**At3g29760, Mitochondrial import inner membrane translocase subunit TIM50, Arabidopsis thaliana**

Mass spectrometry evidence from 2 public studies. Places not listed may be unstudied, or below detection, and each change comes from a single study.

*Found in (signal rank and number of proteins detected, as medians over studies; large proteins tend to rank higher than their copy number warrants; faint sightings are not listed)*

whole plant	rank 5500 of 10000 (1 study)

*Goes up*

48 h white light vs 0 h (etiolated) — whole seedlings of Arabidopsis thaliana Col-0 grown 3 days in the dark — 7.4x (n=3)
72 h white light vs 0 h (etiolated) — whole seedlings of Arabidopsis thaliana Col-0 grown 3 days in the dark — 7.5x (n=3)
96 h white light vs 0 h (etiolated) — whole seedlings of Arabidopsis thaliana Col-0 grown 3 days in the dark — 8.4x (n=3)